Peptidyl-tRNA hydrolase 2, mitochondrial (ptrh2) in Danio rerio [F1Q6B2]

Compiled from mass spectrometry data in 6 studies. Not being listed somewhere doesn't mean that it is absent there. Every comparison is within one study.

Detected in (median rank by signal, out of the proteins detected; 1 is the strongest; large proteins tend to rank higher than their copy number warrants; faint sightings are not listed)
* PAC2 cells [no. 1000 of 6400 (1 study)]
* sperm [no. 2300 of 4700 (1 study)]
* embryo [no. 2200 of 3800 (1 study)]
* liver [no. 3100 of 5200 (1 study)]
* larval trunk [no. 3500 of 5700 (1 study)]
* atrium [no. 3400 of 5300 (1 study)]
* ventricle [no. 3400 of 5000 (1 study)]

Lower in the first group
* day 28 (late stationary phase) vs day 4 (early exponential phase), in zebrafish PAC2 embryonic cell line cultured cells: 1.9-fold (n=3)